Aspartate aminotransferase (GOT2) in Chlorocebus sabaeus

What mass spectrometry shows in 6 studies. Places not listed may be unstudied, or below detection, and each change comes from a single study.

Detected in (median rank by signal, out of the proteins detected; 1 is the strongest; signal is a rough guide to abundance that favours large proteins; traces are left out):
- COS-7 cells | rank 230 of 7900 (1 study)
- Vero E6 cells (Chlorocebus sabaeus with Severe acute respiratory syndrome coronavirus 2) | rank 360 of 4300 (5 studies, 150 to 1500)
- Vero E6 cells | rank 1100 of 5100 (2 studies, 540 to 1700)